# Try4 (Trypsin-4) in Mus musculus

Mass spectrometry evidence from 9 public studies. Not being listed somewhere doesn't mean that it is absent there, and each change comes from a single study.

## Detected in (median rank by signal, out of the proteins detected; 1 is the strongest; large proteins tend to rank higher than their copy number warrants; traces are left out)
pancreas | #16 of 1600 (4 studies, 9 to 48)
pancreatic epithelial cells | #240 of 5400 (1 study)
feces | #54 of 140 (1 study)
feces (microbial community with Mus musculus) | #300 of 680 (1 study)
small intestine | #1000 of 6900 (1 study)

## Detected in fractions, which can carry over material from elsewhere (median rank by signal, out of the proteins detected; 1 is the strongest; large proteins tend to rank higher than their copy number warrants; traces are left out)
pancreas, peptide fraction (molecular weight cut-off filtrate) | #18 of 510 (1 study)

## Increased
pancreas of mice | cerulein-induced acute pancreatitis vs sham | 1.8x (n=6)